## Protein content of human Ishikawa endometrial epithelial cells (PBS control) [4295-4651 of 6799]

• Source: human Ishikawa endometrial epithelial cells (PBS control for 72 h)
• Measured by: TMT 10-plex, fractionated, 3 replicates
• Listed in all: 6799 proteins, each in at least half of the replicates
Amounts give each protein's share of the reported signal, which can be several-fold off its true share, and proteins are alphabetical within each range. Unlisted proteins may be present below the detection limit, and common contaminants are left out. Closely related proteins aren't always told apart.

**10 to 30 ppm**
symbol,accession,protein
ABCB1,P08183,ATP-dependent translocase ABCB1
ABCC4,O15439,ATP-binding cassette sub-family C member 4
ABL1,P00519,Tyrosine-protein kinase ABL1
ACAD11,Q709F0,Acyl-CoA dehydrogenase family member 11
AGPAT1,Q99943,1-acyl-sn-glycerol-3-phosphate acyltransferase alpha
AIFM2,Q9BRQ8,Ferroptosis suppressor protein 1
AKAP11,Q9UKA4,A-kinase anchor protein 11
AP4M1,O00189,AP-4 complex subunit mu-1
ARHGEF18,Q6ZSZ5,Rho guanine nucleotide exchange factor 18
ARHGEF37,A1IGU5,Rho guanine nucleotide exchange factor 37
ARRDC1,Q8N5I2,Arrestin domain-containing protein 1
ASF1A,Q9Y294,Histone chaperone ASF1A
ASXL1,Q8IXJ9,Polycomb group protein ASXL1
ATG5,Q9H1Y0,Autophagy protein 5
ATP11C,Q8NB49,Phospholipid-transporting ATPase IG
ATP1A2,P50993,Sodium/potassium-transporting ATPase subunit alpha-2
BAG1,Q99933,BAG family molecular chaperone regulator 1
BBS1,Q8NFJ9,BBSome complex member BBS1
BECN1,Q14457,Beclin-1
BEND3,Q5T5X7,BEN domain-containing protein 3
BIRC2,Q13490,Baculoviral IAP repeat-containing protein 2
BOLA3,Q53S33,BolA-like protein 3
BRAT1,Q6PJG6,Integrator complex assembly factor BRAT1
C19orf47,Q8N9M1,Uncharacterized protein C19orf47
C1GALT1C1,Q96EU7,C1GALT1-specific chaperone 1
C3orf38,Q5JPI3,Uncharacterized protein C3orf38
CABIN1,Q9Y6J0,Calcineurin-binding protein cabin-1
CACTIN,Q8WUQ7,Splicing factor Cactin
CALCOCO1,Q9P1Z2,Calcium-binding and coiled-coil domain-containing protein 1
CAND2,O75155,Cullin-associated NEDD8-dissociated protein 2
CAPN7,Q9Y6W3,Calpain-7
CARMIL1,Q5VZK9,F-actin-uncapping protein LRRC16A
CCDC174,Q6PII3,Coiled-coil domain-containing protein 174
CCN1,O00622,CCN family member 1
CCNT2,O60583,Cyclin-T2
CCZ1B,P86790,Vacuolar fusion protein CCZ1 homolog B
CDC42EP4,Q9H3Q1,Cdc42 effector protein 4
CDCA2,Q69YH5,Cell division cycle-associated protein 2
CDH6,P55285,Cadherin-6
CDK7,P50613,Cyclin-dependent kinase 7
CDKN1C,P49918,Cyclin-dependent kinase inhibitor 1C
CLCN7,P51798,H(+)/Cl(-) exchange transporter 7
CLMN,Q96JQ2,Calmin
CLNS1A,P54105,Methylosome subunit pICln
CLTA,P09496,Clathrin light chain A
COL9A2,Q14055,Collagen alpha-2(IX) chain
COQ7,Q99807,"NADPH-dependent 3-demethoxyubiquinone 3-hydroxylase, mitochondrial"
COX15,Q7KZN9,Heme A synthase COX15
COX5B,P10606,"Cytochrome c oxidase subunit 5B, mitochondrial"
CRABP2,P29373,Cellular retinoic acid-binding protein 2
CRELD2,Q6UXH1,Protein disulfide isomerase CRELD2
CTSV,O60911,Cathepsin L2
CYB5R2,Q6BCY4,NADH-cytochrome b5 reductase 2
CYP20A1,Q6UW02,Cytochrome P450 20A1
CYTH2,Q99418,Cytohesin-2
DAGLB,Q8NCG7,Diacylglycerol lipase-beta
DCAF11,Q8TEB1,DDB1- and CUL4-associated factor 11
DCTN6,O00399,Dynactin subunit 6
DDX51,Q8N8A6,ATP-dependent RNA helicase DDX51
DEF6,Q9H4E7,Differentially expressed in FDCP 6 homolog
DHX34,Q14147,Probable ATP-dependent RNA helicase DHX34
DHX40,Q8IX18,Probable ATP-dependent RNA helicase DHX40
DMXL2,Q8TDJ6,DmX-like protein 2
DNAJC16,Q9Y2G8,DnaJ homolog subfamily C member 16
DNAJC25,Q9H1X3,DnaJ homolog subfamily C member 25
DNMT3A,Q9Y6K1,DNA (cytosine-5)-methyltransferase 3A
DPF2,Q92785,Zinc finger protein ubi-d4
DPY19L4,Q7Z388,Probable C-mannosyltransferase DPY19L4
DTNB,O60941,Dystrobrevin beta
DUS2,Q9NX74,tRNA-dihydrouridine(20) synthase [NAD(P)+]-like
DUSP3,P51452,Dual specificity protein phosphatase 3
E2F6,O75461,Transcription factor E2F6
ECE1,P42892,Endothelin-converting enzyme 1
EFCAB14,O75071,EF-hand calcium-binding domain-containing protein 14
EFR3A,Q14156,Protein EFR3 homolog A
ELAC1,Q9H777,Zinc phosphodiesterase ELAC protein 1
ELF1,P32519,ETS-related transcription factor Elf-1
ELOVL5,Q9NYP7,Very long chain fatty acid elongase 5
ELP6,Q0PNE2,Elongator complex protein 6
EMC3,Q9P0I2,ER membrane protein complex subunit 3
EMC6,Q9BV81,ER membrane protein complex subunit 6
EML1,O00423,Echinoderm microtubule-associated protein-like 1
ENDOG,Q14249,"Endonuclease G, mitochondrial"
ENGASE,Q8NFI3,Cytosolic endo-beta-N-acetylglucosaminidase
ENO3,P13929,Beta-enolase
ENPP4,Q9Y6X5,Bis(5'-adenosyl)-triphosphatase ENPP4
ENTPD2,Q9Y5L3,Ectonucleoside triphosphate diphosphohydrolase 2
EP300,Q09472,Histone acetyltransferase p300
EPB41L5,Q9HCM4,Band 4.1-like protein 5
EPHA2,P29317,Ephrin type-A receptor 2
EPN2,O95208,Epsin-2
ERAL1,O75616,"GTPase Era, mitochondrial"
ERCC4,Q92889,DNA repair endonuclease XPF
ERCC6,Q03468,DNA excision repair protein ERCC-6
ESPL1,Q14674,Separin
EXOSC4,Q9NPD3,Exosome complex component RRP41
EZH2,Q15910,Histone-lysine N-methyltransferase EZH2
FAH,P16930,Fumarylacetoacetase
FAM133B,Q5BKY9,Protein FAM133B
FAM136A,Q96C01,Protein FAM136A
FAM234A,Q9H0X4,Protein FAM234A
FAM76A,Q8TAV0,Protein FAM76A
FAM76B,Q5HYJ3,Protein FAM76B
FAM8A1,Q9UBU6,Protein FAM8A1
FASTKD5,Q7L8L6,"FAST kinase domain-containing protein 5, mitochondrial"
FBP2,O00757,"Fructose-1,6-bisphosphatase isozyme 2"
FBXL20,Q96IG2,F-box/LRR-repeat protein 20
FKBP1A,P62942,Peptidyl-prolyl cis-trans isomerase FKBP1A
FMNL2,Q96PY5,Formin-like protein 2
FRMD8,Q9BZ67,FERM domain-containing protein 8
GATAD1,Q8WUU5,GATA zinc finger domain-containing protein 1
GCAT,O75600,"2-amino-3-ketobutyrate coenzyme A ligase, mitochondrial"
GDI1,P31150,Rab GDP dissociation inhibitor alpha
GET1,O00258,Guided entry of tail-anchored proteins factor 1
GFUS,Q13630,GDP-L-fucose synthase
GGACT,Q9BVM4,Gamma-glutamylaminecyclotransferase
GLDC,P23378,"Glycine dehydrogenase (decarboxylating), mitochondrial"
GORAB,Q5T7V8,RAB6-interacting golgin
GPAT3,Q53EU6,Glycerol-3-phosphate acyltransferase 3
GPATCH2,Q9NW75,G patch domain-containing protein 2
GPS2,Q13227,G protein pathway suppressor 2
GTF2H1,P32780,General transcription factor IIH subunit 1
GTF2H4,Q92759,General transcription factor IIH subunit 4
GTSE1,Q9NYZ3,G2 and S phase-expressed protein 1
HAUS4,Q9H6D7,HAUS augmin-like complex subunit 4
HAX1,O00165,HCLS1-associated protein X-1
HCCS,P53701,Holocytochrome c-type synthase
HDAC3,O15379,Histone deacetylase 3
HDHD5,Q9BXW7,Haloacid dehalogenase-like hydrolase domain-containing 5
HELZ,P42694,Probable helicase with zinc finger domain
HIRA,P54198,Protein HIRA
HLA-A,P04439,"HLA class I histocompatibility antigen, A alpha chain"
HPCAL1,P37235,Hippocalcin-like protein 1
HRAS,P01112,GTPase HRas
HS1BP3,Q53T59,HCLS1-binding protein 3
HTRA3,P83110,Serine protease HTRA3
HUS1,O60921,Checkpoint protein HUS1
IBA57,Q5T440,"Iron-sulfur cluster assembly factor IBA57, mitochondrial"
IFT172,Q9UG01,Intraflagellar transport protein 172 homolog
IGF1R,P08069,Insulin-like growth factor 1 receptor
IMP4,Q96G21,U3 small nucleolar ribonucleoprotein protein IMP4
ING4,Q9UNL4,Inhibitor of growth protein 4
IPO11,Q9UI26,Importin-11
IRF2BPL,Q9H1B7,Probable E3 ubiquitin-protein ligase IRF2BPL
ISG15,P05161,Ubiquitin-like protein ISG15
ITCH,Q96J02,E3 ubiquitin-protein ligase Itchy homolog
ITGA7,Q13683,Integrin alpha-7
ITPK1,Q13572,Inositol-tetrakisphosphate 1-kinase
KBTBD4,Q9NVX7,Kelch repeat and BTB domain-containing protein 4
KCMF1,Q9P0J7,E3 ubiquitin-protein ligase KCMF1
KCTD12,Q96CX2,BTB/POZ domain-containing protein KCTD12
KDM5A,P29375,Lysine-specific demethylase 5A
KGD4,P82909,Alpha-ketoglutarate dehydrogenase component 4
KIFAP3,Q92845,Kinesin-associated protein 3
KLHDC4,Q8TBB5,Kelch domain-containing protein 4
LRATD2,Q96KN1,Protein LRATD2
LRCH3,Q96II8,DISP complex protein LRCH3
LYN,P07948,Tyrosine-protein kinase Lyn
MADD,Q8WXG6,MAP kinase-activating death domain protein
MAP1LC3B2,A6NCE7,Microtubule-associated protein 1 light chain 3 beta 2
MAP3K20,Q9NYL2,Mitogen-activated protein kinase kinase kinase 20
MAP3K4,Q9Y6R4,Mitogen-activated protein kinase kinase kinase 4
MAPK7,Q13164,Mitogen-activated protein kinase 7
MARS2,Q96GW9,"Methionine--tRNA ligase, mitochondrial"
MAVS,Q7Z434,Mitochondrial antiviral-signaling protein
MED20,Q9H944,Mediator of RNA polymerase II transcription subunit 20
MED23,Q9ULK4,Mediator of RNA polymerase II transcription subunit 23
MED26,O95402,Mediator of RNA polymerase II transcription subunit 26
METTL1,Q9UBP6,tRNA (guanine-N(7)-)-methyltransferase
METTL15,A6NJ78,12S rRNA N(4)-cytidine methyltransferase METTL15
MGRN1,O60291,E3 ubiquitin-protein ligase MGRN1
MGST2,Q99735,Microsomal glutathione S-transferase 2
MITD1,Q8WV92,MIT domain-containing protein 1
MMAA,Q8IVH4,"Methylmalonic aciduria type A protein, mitochondrial"
MOB3A,Q96BX8,MOB kinase activator 3A
MRC2,Q9UBG0,C-type mannose receptor 2
MRM1,Q6IN84,"rRNA methyltransferase 1, mitochondrial"
MRPL45,Q9BRJ2,Large ribosomal subunit protein mL45
MRPS14,O60783,Small ribosomal subunit protein uS14m
MRPS18B,Q9Y676,Small ribosomal subunit protein mS40
MT-ND5,P03915,NADH-ubiquinone oxidoreductase chain 5
MTCL2,O94964,Microtubule cross-linking factor 2
MTX3,Q5HYI7,Metaxin-3
MVB12A,Q96EY5,Multivesicular body subunit 12A
MYO5A,Q9Y4I1,Unconventional myosin-Va
NAA40,Q86UY6,N-alpha-acetyltransferase 40
NABP2,Q9BQ15,SOSS complex subunit B1
NAGA,P17050,Alpha-N-acetylgalactosaminidase
NCKIPSD,Q9NZQ3,NCK-interacting protein with SH3 domain
NCOA2,Q15596,Nuclear receptor coactivator 2
NEDD4,P46934,E3 ubiquitin-protein ligase NEDD4
NFATC2IP,Q8NCF5,NFATC2-interacting protein
NFRKB,Q6P4R8,Nuclear factor related to kappa-B-binding protein
NFU1,Q9UMS0,"NFU1 iron-sulfur cluster scaffold homolog, mitochondrial"
NGLY1,Q96IV0,Peptide-N(4)-(N-acetyl-beta-glucosaminyl)asparagine amidase
NKAP,Q8N5F7,NF-kappa-B-activating protein
NOMO2,Q5JPE7,BOS complex subunit NOMO2
NOP53,Q9NZM5,Ribosome biogenesis protein NOP53
NOVA1,P51513,RNA-binding protein Nova-1
NR2C2,P49116,Nuclear receptor subfamily 2 group C member 2
NSD1,Q96L73,"Histone-lysine N-methyltransferase, H3 lysine-36 specific"
NSUN4,Q96CB9,5-cytosine rRNA methyltransferase NSUN4
NUCB2,P80303,Nucleobindin-2
NUDT14,O95848,Uridine diphosphate glucose pyrophosphatase NUDT14
NXPH4,O95158,Neurexophilin-4
OSBPL10,Q9BXB5,Oxysterol-binding protein-related protein 10
OTUD7B,Q6GQQ9,OTU domain-containing protein 7B
P3H3,Q8IVL6,Prolyl 3-hydroxylase 3
PCBP3,P57721,Poly(rC)-binding protein 3
PCDHB8,Q9UN66,Protocadherin beta-8
PDZD8,Q8NEN9,PDZ domain-containing protein 8
PFDN6,O15212,Prefoldin subunit 6
PHF14,O94880,PHD finger protein 14
PIGQ,Q9BRB3,Phosphatidylinositol N-acetylglucosaminyltransferase subunit Q
PITHD1,Q9GZP4,PITH domain-containing protein 1
PLA2G15,Q8NCC3,Lysosomal phospholipase A and acyltransferase
PLEKHA1,Q9HB21,Pleckstrin homology domain-containing family A member 1
PLEKHA7,Q6IQ23,Pleckstrin homology domain-containing family A member 7
PLEKHD1,A6NEE1,Pleckstrin homology domain-containing family D member 1
PLEKHO2,Q8TD55,Pleckstrin homology domain-containing family O member 2
PLPP2,O43688,Phospholipid phosphatase 2
POLR1F,Q3B726,DNA-directed RNA polymerase I subunit RPA43
POU2F1,P14859,"POU domain, class 2, transcription factor 1"
PPIAL4A,Q9Y536,Peptidyl-prolyl cis-trans isomerase A-like 4A
PPP1R13B,Q96KQ4,Apoptosis-stimulating of p53 protein 1
PPP1R9B,Q96SB3,Neurabin-2
PRMT9,Q6P2P2,Protein arginine N-methyltransferase 9
PROM1,O43490,Prominin-1
PRTFDC1,Q9NRG1,Phosphoribosyltransferase domain-containing protein 1
PTP4A2,Q12974,Protein tyrosine phosphatase type IVA 2
PTPRS,Q13332,Receptor-type tyrosine-protein phosphatase S
PVR,P15151,Poliovirus receptor
QPRT,Q15274,Nicotinate-nucleotide pyrophosphorylase [carboxylating]
QSER1,Q2KHR3,Glutamine and serine-rich protein 1
R3HCC1,Q9Y3T6,R3H and coiled-coil domain-containing protein 1
RAB11FIP4,Q86YS3,Rab11 family-interacting protein 4
RAB33B,Q9H082,Ras-related protein Rab-33B
RAB3B,P20337,Ras-related protein Rab-3B
RAB9A,P51151,Ras-related protein Rab-9A
RAF1,P04049,RAF proto-oncogene serine/threonine-protein kinase
RANBP10,Q6VN20,Ran-binding protein 10
RANBP6,O60518,Ran-binding protein 6
RAP1GAP,P47736,Rap1 GTPase-activating protein 1
RAP2B,P61225,Ras-related protein Rap-2b
RB1CC1,Q8TDY2,RB1-inducible coiled-coil protein 1
RBM7,Q9Y580,RNA-binding protein 7
RECQL5,O94762,ATP-dependent DNA helicase Q5
REEP3,Q6NUK4,Receptor expression-enhancing protein 3
RELL1,Q8IUW5,RELT-like protein 1
RERE,Q9P2R6,Arginine-glutamic acid dipeptide repeats protein
RFTN1,Q14699,Raftlin
RFX5,P48382,DNA-binding protein RFX5
RIOK2,Q9BVS4,Serine/threonine-protein kinase RIO2
RMND1,Q9NWS8,Required for meiotic nuclear division protein 1 homolog
RNASEH1,O60930,Ribonuclease H1
RNF169,Q8NCN4,E3 ubiquitin-protein ligase RNF169
RPS6KA4,O75676,Ribosomal protein S6 kinase alpha-4
RRP8,O43159,Ribosomal RNA-processing protein 8
S100A4,P26447,Protein S100-A4
SALL2,Q9Y467,Sal-like protein 2
SC5D,O75845,Lathosterol oxidase
SCML2,Q9UQR0,Sex comb on midleg-like protein 2
SEL1L3,Q68CR1,Protein sel-1 homolog 3
SELENOF,O60613,Selenoprotein F
SELENOH,Q8IZQ5,Selenoprotein H
SEMA4B,Q9NPR2,Semaphorin-4B
SENP6,Q9GZR1,Sentrin-specific protease 6
SERINC1,Q9NRX5,Serine incorporator 1
SERINC3,Q13530,Serine incorporator 3
SETD1A,O15047,Histone-lysine N-methyltransferase SETD1A
SHC1,P29353,SHC-transforming protein 1
SHPK,Q9UHJ6,Sedoheptulokinase
SHROOM1,Q2M3G4,Protein Shroom1
SIGIRR,Q6IA17,Single Ig IL-1-related receptor
SIRT5,Q9NXA8,"NAD-dependent protein deacylase sirtuin-5, mitochondrial"
SIX4,Q9UIU6,Homeobox protein SIX4
SLC11A2,P49281,Natural resistance-associated macrophage protein 2
SLC22A5,O76082,Organic cation/carnitine transporter 2
SLC30A9,Q6PML9,"Proton-coupled zinc antiporter SLC30A9, mitochondrial"
SLC33A1,O00400,Acetyl-coenzyme A transporter 1
SLC35E1,Q96K37,Solute carrier family 35 member E1
SLC66A2,Q8N2U9,Solute carrier family 66 member 2
SLCO4C1,Q6ZQN7,Solute carrier organic anion transporter family member 4C1
SLFN5,Q08AF3,Schlafen family member 5
SLIT1,O75093,Slit homolog 1 protein
SMG6,Q86US8,Telomerase-binding protein EST1A
SMOC2,Q9H3U7,SPARC-related modular calcium-binding protein 2
SMPDL3B,Q92485,Acid sphingomyelinase-like phosphodiesterase 3b
SMYD5,Q6GMV2,Protein-lysine N-trimethyltransferase SMYD5
SNTA1,Q13424,Alpha-1-syntrophin
SNX15,Q9NRS6,Sorting nexin-15
SNX7,Q9UNH6,Sorting nexin-7
SPC25,Q9HBM1,Kinetochore protein Spc25
SPG11,Q96JI7,Spatacsin
SPG7,Q9UQ90,Mitochondrial inner membrane m-AAA protease component paraplegin
SRA1,Q9HD15,Steroid receptor RNA activator 1
STAT6,P42226,Signal transducer and activator of transcription 6
STX17,P56962,Syntaxin-17
STXBP5,Q5T5C0,Syntaxin-binding protein 5
SYAP1,Q96A49,Synapse-associated protein 1
SYF2,O95926,Pre-mRNA-splicing factor SYF2
TAF12,Q16514,Transcription initiation factor TFIID subunit 12
TAF6,P49848,Transcription initiation factor TFIID subunit 6
TAF8,Q7Z7C8,Transcription initiation factor TFIID subunit 8
TAMM41,Q96BW9,"Phosphatidate cytidylyltransferase, mitochondrial"
TBCEL,Q5QJ74,Tubulin-specific chaperone cofactor E-like protein
TCF12,Q99081,Transcription factor 12
TDRD7,Q8NHU6,Tudor domain-containing protein 7
TEX30,Q5JUR7,Testis-expressed protein 30
TFDP1,Q14186,Transcription factor Dp-1
THAP12,O43422,52 kDa repressor of the inhibitor of the protein kinase
TLCD3A,Q8TBR7,TLC domain-containing protein 3A
TMEM102,Q8N9M5,Transmembrane protein 102
TMEM131,Q92545,Transmembrane protein 131
TMEM168,Q9H0V1,Transmembrane protein 168
TMEM192,Q8IY95,Transmembrane protein 192
TMEM209,Q96SK2,Transmembrane protein 209
TMEM237,Q96Q45,Transmembrane protein 237
TMEM63A,O94886,Mechanosensitive cation channel TMEM63A
TMEM65,Q6PI78,Transmembrane protein 65
TMEM9,Q9P0T7,Proton-transporting V-type ATPase complex assembly regulator TMEM9
TMX4,Q9H1E5,Thioredoxin-related transmembrane protein 4
TOM1L2,Q6ZVM7,TOM1-like protein 2
TPD52L1,Q16890,Tumor protein D53
TRAPPC2L,Q9UL33,Trafficking protein particle complex subunit 2-like protein
TRAPPC9,Q96Q05,Trafficking protein particle complex subunit 9
TRIM26,Q12899,Tripartite motif-containing protein 26
TSEN34,Q9BSV6,tRNA-splicing endonuclease subunit Sen34
TTC13,Q8NBP0,Tetratricopeptide repeat protein 13
TXNRD2,Q9NNW7,"Thioredoxin reductase 2, mitochondrial"
UBE2S,Q16763,Ubiquitin-conjugating enzyme E2 S
UBL4A,P11441,Ubiquitin-like protein 4A
UBN1,Q9NPG3,Ubinuclein-1
UBXN6,Q9BZV1,UBX domain-containing protein 6
UHRF2,Q96PU4,E3 ubiquitin-protein ligase UHRF2
USP46,P62068,Ubiquitin carboxyl-terminal hydrolase 46
UTP6,Q9NYH9,U3 small nucleolar RNA-associated protein 6 homolog
VMA12,Q8N511,Vacuolar ATPase assembly protein VMA12
WAC,Q9BTA9,WW domain-containing adapter protein with coiled-coil
WASH3P,C4AMC7,Putative WAS protein family homolog 3
WDR13,Q9H1Z4,WD repeat-containing protein 13
WDR46,O15213,WD repeat-containing protein 46
WDR55,Q9H6Y2,WD repeat-containing protein 55
WDR89,Q96FK6,WD repeat-containing protein 89
WEE1,P30291,Wee1-like protein kinase
XIAP,P98170,E3 ubiquitin-protein ligase XIAP
XYLB,O75191,Xylulose kinase
YTHDF1,Q9BYJ9,YTH domain-containing family protein 1
ZCCHC9,Q8N567,Zinc finger CCHC domain-containing protein 9
ZDHHC13,Q8IUH4,Palmitoyltransferase ZDHHC13
ZFAND6,Q6FIF0,AN1-type zinc finger protein 6
ZFP42,Q96MM3,Zinc finger protein 42 homolog
ZFPL1,O95159,Zinc finger protein-like 1
ZFYVE1,Q9HBF4,Zinc finger FYVE domain-containing protein 1
ZIC2,O95409,Zinc finger protein ZIC 2
ZNF143,P52747,Zinc finger protein 143
ZNF384,Q8TF68,Zinc finger protein 384